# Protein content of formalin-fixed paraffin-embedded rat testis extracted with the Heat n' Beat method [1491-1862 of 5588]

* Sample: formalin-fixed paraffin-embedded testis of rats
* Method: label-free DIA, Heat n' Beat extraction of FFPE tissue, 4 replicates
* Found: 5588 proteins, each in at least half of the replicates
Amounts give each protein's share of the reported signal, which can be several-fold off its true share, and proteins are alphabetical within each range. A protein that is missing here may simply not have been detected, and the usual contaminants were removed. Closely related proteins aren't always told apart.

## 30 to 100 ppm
AABR07026557.1 [A0A0G2JXE3]; Abce1 [A0A8I6GEV9]; Abcf1 [Q6MG08]; AC139642.2 [F1M6L8]; Acot2 [O55171]; Acr [P29293]; Acsbg2 [A1L1K7]; Actl9 [B3DMA6]; Actr10 [A0A8I6GBD2]; Ada [Q920P6]; Adam1 [P70505]; Add3 [Q62847]; Adprs [B0K017]; Adss [D4AEP0]; Aga [P30919]; Aip [Q5FWY5]; Ankrd13a [A0A8I5ZL63]; Anxa3 [P14669]; Ap1m1 [Q32Q06]; Apeh [P13676]; Appl2 [B4F779]; Arfgap2 [Q3MID3]; Arhgap1 [D4A6C5]; Arpc2 [P85970]; Arpc5 [Q4KLF8]; Aspscr1 [A0A8I5ZMJ8]; Atp2b4 [Q64542]; Atp5mk [Q9JJW3].
Atp6v1c1 [Q5FVI6]; Atp6v1g1 [A0A8I6B3N3]; Bag1 [B0K019]; Bcap29 [A0A8I6AFH0]; Bcas2 [B5DFM8]; Bdh1 [P29147]; Bin1 [A0A8I6A3N4]; Blvra [Q6AZ33]; Bzw1 [A0A8I6A479]; C1qbp [O35796]; Cadm1 [Q6AYP5]; Calb1 [P07171]; Camk2g [P11730]; Cars1 [A0A8I5Y9V4]; Ccdc124 [D3ZUL1]; Ccdc13 [A0A8I6AFB0]; Ccin [Q5XI58]; Ccnyl1 [A0A8I5ZUQ3]; Cdiptos [A0A8I6B525]; Cdk2 [Q63699]; Cdk7 [P51952]; Cdkn2aip [A0A8I6AJX9]; Celf1 [Q4QQT3]; Cfap298 [Q5U3Z0]; Chchd3 [A0A8I6AD55]; Chic1 [A0A096MIY9]; Chid1 [A0JPQ9]; Chmp2b [F1M8B7].
Chrac1 [D3ZAR9]; Ckap5 [A0A8I6ALB1]; Clic4 [G3V8C4]; Clmn [A0A8I5ZQ75]; Clns1a [Q6P9X1]; Cmpk1 [Q4KM73]; Cnn1 [Q08290]; Cnot1 [A0A8I6AG10]; Cope [A0A8I6A9R8]; Copg2 [A0A0H2UHV9]; Cpped1 [Q66H71]; Cpsf7 [Q5XI29]; Crp [P48199]; Ctps2 [Q5U2N0]; Cutc [D4A6T5]; Cyb5r1 [Q5EB81]; Cyp11a1 [P14137]; Czib [Q498R7]; Dazl [A0A0G2JYV3]; Dctn3 [A0A8I6ACK1]; Dctn6 [A0A8I5Y4I3]; Dcx [A0A8I5ZZ19]; Ddhd1 [A0A8I5ZK24]; Ddx23 [G3V9M1]; Ddx3y [D3ZN21]; Ddx43 [M0R9C6]; Dkkl1 [D4A444]; Dnah8 [F1MAM6].
Dnajb2 [A0A8I5ZJ88]; Dnajb4 [Q5XIP0]; Dnajc11 [B1WBY5]; Dnal1 [A0A096MJZ0]; Dnm1 [P21575]; Dpy30 [Q8K3E7]; Dpysl3 [Q62952]; Dtd1 [B0K014]; Eci2 [Q5XIC0]; Efcab6 [A0A8I6GEK3]; Efhc1 [D3ZD71]; Efhd2 [Q4FZY0]; Ehd2 [Q4V8H8]; Eif1a [Q6VV72]; Eif2b5 [Q64350]; Eif3j [A0JPM9]; Eif4g2 [A0A8I6A1T4]; Emilin1 [D3Z9E1]; Enah [A0A0G2K6I4]; ENSRNOG00000063112 [A0A8I6AAP2]; ENSRNOG00000068086 [A0A8I5ZWF3]; Entpd2 [O35795]; Erlin1 [B1WBY7]; Ero1a [Q8R4A1]; Ero1b [A0A0G2KAP1]; Esyt1 [A0A0G2JXJ7]; Faf1 [Q924K2]; Fahd2a [A0A8I5ZMZ1].
Fam170b [D3ZLX4]; Fam185a [A0A8I6AHV7]; Fbxo36 [A0A8I6AH86]; Fbxw5 [Q4KLI9]; Fgb [P14480]; Fgg [P02680]; Fhl5 [Q6AXT1]; Fip1l1 [Q5U317]; Fyttd1 [Q7TQ84]; Gapvd1 [A0A8I5Y674]; Gar1 [Q6AYA1]; Gart [G3V918]; Gc [P04276]; Gca [D3ZYI0]; Gda [A0A8I6AI81]; Glb1l [B1WBS6]; Glyctk [Q0VGK3]; Gnao1 [A0A8I5ZT81]; Gnpda1 [A0A8I6AB87]; Gpd1l [D3ZAP9]; Gpx1 [P04041]; Gtpbp4 [A0A8I6A3N8]; Gtsf1 [A1A5S0]; Guk1 [A0A8I6A2B3]; H1-9 [D3ZZW6]; Hacd3 [D4ABI7]; Hacl1 [Q8CHM7]; Hbs1l [Q6AXM7].
Hdac6 [A0A8I6GM68]; Hp [P06866]; Hrasl1 [A0A8I6AHV4]; Hsbp1 [Q8K3X8]; Hspa14 [Q6AYB4]; Huwe1 [P51593]; Ide [P35559]; Idh3g [A0A0G2K4Q0]; Ift140 [F1LY69]; Ift172 [A0A096MJL0]; Ift27 [B4F765]; Ift57 [D4A1V1]; Il4i1 [D3ZLJ6]; Ipo7 [D4AE96]; Ipo9 [D4A857]; Isoc1 [F2Z3T7]; Ist1 [A0A8I6AJP9]; Itgb1 [A0A8I6GKJ1]; Izumo4 [A0A8I5ZSN1]; Kiaa1210 [F1M9V4]; Klhl36 [Q66HD2]; Lamc2 [F1LRH4]; Lamp1 [P14562]; Larp1b [A0A8I5ZWA7]; Lgmn [Q9R0J8]; Linc00176 [A0A8I6AW80]; Lnpk [A0A8I6AVM8]; Lrp1 [G3V928].
Luc7l2 [A0A8I6A5U6]; Lyn [Q07014]; Lyrm7 [A0A8L2QWZ4]; Lyzl4 [D4ABW7]; Macf1 [D3ZHV2]; Macroh2a2 [B1WC28]; Map1b [P15205]; Map1s [P0C5W1]; Mccc2 [Q5XIT9]; Mcm2 [D3ZP96]; Mcm3 [D3ZFP4]; Mcm5 [B2GUX3]; Mgat4d [Q4V8F8]; Mgll [Q8R431]; Mogs [O88941]; Mprip [G3V9F3]; Mrpl12 [D3ZXF9]; Mt1 [P02803]; Mta2 [F7F888]; Mtap [A0A0G2K583]; Mtdh [Q9Z1W6]; Mtmr9 [Q5XIN4]; Mtx1 [A0A0G2JU49]; Mug6 [A0A8I6AMC9]; Myo6 [A0A8I5Y7N7]; Nans [A0A8I6GKW3]; Naxd [D4AAT7]; Ncln [Q5XIA1].
Ndufa2 [A0A8I5ZKJ3]; Ndufb10 [D4A0T0]; Ndufb6 [A0A8I6GCX1]; Ndufb9 [B2RYW3]; Ndufc2 [Q5PQZ9]; Ndufs4 [Q5XIF3]; Neb [A0A8I5ZRN3]; Nexn [A0A8I5ZUL4]; Niban1 [Q9ESN0]; Nme5 [D3ZH90]; Nmt1 [A0A8I6B635]; Nmt2 [A0A8I5ZWZ4]; Nomo1 [A0A8I5ZY21]; Nop56 [Q4KLK7]; Nostrin [Q5I0D6]; Nrbp1 [A0A8I5ZTU0]; Nsf [Q9QUL6]; Nt5c2 [A0A8L2QH70]; Nt5e [P21588]; Nudt9 [Q5XIG0]; Numa1 [A0A8I6AMK5]; Nup50 [O08587]; Osbp [D4A9D8]; Otud6a [D3ZX46]; P16391 (RT1 class I histocompatibility antigen, AA alpha chain); Pabpc2 [D4A233]; Pah [P04176]; Pals2 [A0A0G2K4N7].
Pccb [Q68FZ8]; Pcm1 [A0A8I5ZUW5]; Pcyox1 [Q99ML5]; Pcyt2 [O88637]; Pdcl2 [A0A8I6B5E6]; Pdhx [A0A0G2JZH8]; Pelo [Q5XIP1]; Pfdn1 [A0A8I6A6J4]; Pfdn5 [F7FF81]; Pfkfb2 [R9PXY6]; Pfkl [P30835]; Pgam5 [G3V9N1]; Pgm1 [Q499Q4]; Pgm2 [F7FLB2]; Pgm3 [B2RYN0]; Phf5a [P83871]; Picalm [A0A0G2JTT2]; Plbd2 [Q4QQW8]; Plg [Q01177]; Plin3 [A0A8I6A147]; Pmm2 [F7F1X7]; Polr2b [G3V8Y5]; Ppial4g [M0RCZ9]; Ppih [A0A8I5ZMT9]; Ppm1a [P20650]; Ppp1r2 [P50411]; Ppp3ca [P63329]; Ppp3cc [A0A8I6GLU2].
Prnd [A7U7N4]; Prpf3 [A0A0G2JTI7]; Prps1 [A0A8L2R3X1]; Prrc2a [Q6MG48]; Prss37 [D4A527]; Psmb10 [Q4KM35]; Psmb9 [Q6MGA6]; Psme1 [Q6P9V7]; Psme2 [Q63798]; Purb [A0A8I5ZZX6]; Pycr2 [Q6AY23]; Pyroxd2 [Q68FT3]; Qng1 [F7FM32]; Qprt [Q5I0M2]; Rab4b [P51146]; Rabl2 [A0A0G2QC52]; Ranbp3 [M0R5Q3]; Rbbp7 [Q71UF4]; Reep5 [B2RZ37]; Relch [D3ZJ01]; RGD1309049 [Q641W6]; RGD1565655 [A0A8I6AMN1]; Rnf114 [Q6J2U6]; Rnps1 [Q6AYK1]; Rpgrip1 [A0A8I6A160]; Rpl10l [A0A8I6G4V0]; Rps15 [P62845]; Rps27 [Q71TY3].
Rras [D3Z8L7]; Rsph1 [A0A0G2K6K4]; Rsph9 [A0A0G2KAI9]; Sar1a [A0A8I6GMG5]; Sart3 [D3ZAS8]; Scfd1 [Q62991]; Scml2 [D3ZRL8]; Scrn1 [Q6AY84]; Sdr39u1 [A0A8I6AMY4]; Sdsl [A0A6N3IN21]; Serpinb6a [Q6P9U0]; Sf3b6 [A0A8I6AFT8]; Sfxn3 [Q9JHY2]; Sh3bgrl [A0A8I6GHH3]; Sh3d21 [A0A8I6AJ24]; Shroom3 [A0A8I5XVY8]; Slc29a1 [O54698]; Smc3 [F1LQB2]; Smpd5 [D3ZL06]; Smpdl3b [Q4V7D9]; Snrpb2 [A0A8I6GAM2]; Snx2 [B2RYP4]; Snx3 [Q5U211]; Spaca1 [D3Z9F9]; Spag16 [F1M3E0]; Spata6 [Q99MU5]; Spats2 [A0A8I6AE83]; Spcs2 [D3ZD11].
Spesp1 [A0JPP4]; Spmip6 [D4A9U1]; Spryd4 [Q4FZT8]; Sqor [B0BMT9]; Srm [M0RCX8]; Ssrp1 [A0A8L2Q6E8]; Stt3a [A0A8I6AND0]; Stub1 [A6HD62]; Suclg2 [F1LPV8]; Sufu [A0A8I6A606]; Sugp2 [A0A8I6A138]; Sult1a1 [P17988]; Syce1 [Q5XHZ2]; Syne2 [A0A8I5ZNW6]; Synj2bp [Q9WVJ4]; Taf7l [A0A8I5ZWV0]; Tbc1d15 [F7EZ89]; Tbcc [B2GUZ7]; Tbl2 [M0RCS2]; Tcam1 [Q9Z133]; Tcerg1 [D3ZTL0]; Tecr [A0A8I6ALN4]; Tekt1 [Q99JD2]; Tekt5 [F7F3Q2]; Tesmin [Q5XHX9]; Thnsl2 [A0A8L2Q4L2]; Thumpd1 [Q5M943]; Tial1 [A0A8I6GIU6].
Tiprl [A2VCX1]; Tjp1 [A0A0G2K2P5]; Tmem43 [Q5XIP9]; Tmpo [A0A8I6AFR4]; Tmsb15a [A0A0G2K7A1]; Tnp2 [P11101]; Tom1 [F7EYC4]; Top2a [A0A0G2JWP8]; Trappc5 [B0BNE3]; Trip12 [A0A8I6AHN4]; Tsc22d1 [A0A8I6AF76]; Tsnax [Q9JHB5]; Ttc1 [Q66H09]; Tubb2b [Q3KRE8]; Tubb4a [B4F7C2]; Tubg1 [P83888]; Ubac2 [A0A8I6AW27]; Ubap2l [A0A8I5ZUK2]; Ube3a [A0A8I5ZM14]; Ubl4a [B2GV38]; Ubxn4 [Q5HZY0]; Ubxn6 [A0A0G2K012]; Ugt1a6 [Q6T5E9]; Umps [Q4QQS7]; Unc119 [Q62885]; Vapa [A0A0G2K8E6]; Wdr11 [D3Z9L5]; Wdr12 [P61480].
Wnk1 [Q9JIH7]; Xpo7 [A0A0G2JWA3]; Yars1 [Q4KM49]; Ykt6 [Q5EGY4]; Ylpm1 [A0A0G2JYQ3]; Zfp326 [A0A096MKE5]; Zfp706 [A0A0G2K1A1]; Zfpl1 [M0RCA3].